== Mus musculus Ccl24 C-C motif chemokine 24 [Q9JKC0] ==

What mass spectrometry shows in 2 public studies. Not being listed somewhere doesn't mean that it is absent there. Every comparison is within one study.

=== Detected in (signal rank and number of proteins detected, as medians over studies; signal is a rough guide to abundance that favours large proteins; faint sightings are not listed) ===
* peritoneal macrophages — no. 1600 of 6800 (1 study)
* BV-2 cells — no. 2500 of 8100 (1 study)

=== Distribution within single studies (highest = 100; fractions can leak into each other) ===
* BV-2 cells 100